# TG 18:1_37:1

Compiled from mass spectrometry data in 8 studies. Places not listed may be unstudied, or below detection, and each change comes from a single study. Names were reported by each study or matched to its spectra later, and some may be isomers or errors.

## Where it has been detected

* blood plasma (Homo sapiens) | 3 studies
* blood serum (Homo sapiens) | 1 study
* umbilical cord blood plasma (Homo sapiens) | 1 study
* A549 cells (Homo sapiens) | 1 study
* bone marrow-derived macrophages (Mus musculus) | 1 study
* liver (Mus musculus) | 1 study

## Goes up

* bone marrow-derived macrophages from male C57BL/6J mice; acetylated LDL preload vs untreated: 2.9-fold (n=4)
* bone marrow-derived macrophages from male C57BL/6J mice; TLR2 ligand (48 h) vs untreated: 1.8-fold (n=4)
* bone marrow-derived macrophages from male C57BL/6J mice; TLR3 ligand (48 h) vs untreated: 21-fold (n=4)
* bone marrow-derived macrophages from male C57BL/6J mice; TLR4 ligand (48 h) vs untreated: 30-fold (n=4); this study has 7 more such comparisons
* bone marrow-derived macrophages differentiated in culture from C57BL/6J mice; TLR3 ligand (24 h) vs untreated: 2.9-fold (n=4)
* bone marrow-derived macrophages differentiated in culture from C57BL/6J mice; TLR4 ligand (24 h) vs untreated: 2.8-fold (n=4)
* bone marrow-derived macrophages differentiated in culture from C57BL/6J mice; TLR2 ligand (48 h) vs untreated: 2.5-fold (n=4)
* bone marrow-derived macrophages differentiated in culture from C57BL/6J mice; TLR3 ligand (48 h) vs untreated: 13-fold (n=4); this study has 3 more such comparisons
* bone marrow-derived macrophages from C57BL/6J mice; TLR2 ligand (48 h) vs untreated: 3.2-fold (n=4)
* bone marrow-derived macrophages from C57BL/6J mice; TLR3 ligand (48 h) vs untreated: 28-fold (n=4)
* bone marrow-derived macrophages from C57BL/6J mice; TLR4 ligand (48 h) vs untreated: 14-fold (n=4)
* bone marrow-derived macrophages from C57BL/6J mice; TLR7 ligand (48 h) vs untreated: 13-fold (n=4); this study has 2 more such comparisons
* bone marrow-derived macrophages from C57BL/6J mice, wild-type; interferon-gamma vs untreated: 2.5-fold (n=4)
* bone marrow-derived macrophages from C57BL/6J mice, wild-type; TLR3 ligand vs untreated: 9.5-fold (n=4)
* bone marrow-derived macrophages from C57BL/6J mice, wild-type; TLR4 ligand vs untreated: 6.2-fold (n=4)
* bone marrow-derived macrophages from C57BL/6J mice, wild-type; TLR4 ligand plus interferon-gamma vs untreated: 6.6-fold (n=4); this study has 3 more such comparisons